A0A0K8R6L0 putative sodium/potassium-transporting atpase subunit beta-2-like protein - 2 predicted membrane helices, Ixodes ricinus

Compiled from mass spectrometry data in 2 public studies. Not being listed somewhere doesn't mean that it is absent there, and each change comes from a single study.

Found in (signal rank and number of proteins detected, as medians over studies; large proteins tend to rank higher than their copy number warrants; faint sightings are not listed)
- midgut [#250 of 930 (2 studies, 67 to 430)]

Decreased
- 1 day of feeding vs unfed [midgut of adult female Ixodes ricinus ticks]: 1.9× (n=3)
- 3 days of feeding vs unfed [midgut of adult female Ixodes ricinus ticks]: 3.2× (n=3)